**yceI, Polyprenyl-pyrophosphate binding protein, Cupriavidus metallidurans**

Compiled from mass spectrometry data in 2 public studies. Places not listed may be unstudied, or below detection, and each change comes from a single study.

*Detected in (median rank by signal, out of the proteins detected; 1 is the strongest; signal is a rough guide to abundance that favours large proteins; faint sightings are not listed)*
- cultured cells; rank 290 of 1900 (2 studies, 200 to 380)

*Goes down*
- copper (24 h) vs untreated [Cupriavidus metallidurans CH34 cells in mineral water]: 2.1x (n=3)
- copper ions (3 days) vs untreated [Cupriavidus metallidurans CH34 cells in mineral water]: 2.5x (n=3)
- copper ions (4 days) vs untreated [Cupriavidus metallidurans CH34 cells in mineral water]: 2.4x (n=3)